YWHAG (Tyrosine 3-monooxygenase/tryptophan 5-monooxygenase activation protein gamma) in Chlorocebus sabaeus

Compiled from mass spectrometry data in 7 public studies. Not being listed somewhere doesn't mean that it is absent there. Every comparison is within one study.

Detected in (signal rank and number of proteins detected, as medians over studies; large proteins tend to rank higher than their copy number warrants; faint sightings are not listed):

COS-7 cells [rank 180 of 7900 (1 study)]
Vero E6 cells (Chlorocebus sabaeus with Severe acute respiratory syndrome coronavirus 2) [rank 150 of 2900 (6 studies, 99 to 340)]
Vero E6 cells [rank 340 of 5100 (2 studies, 220 to 460)]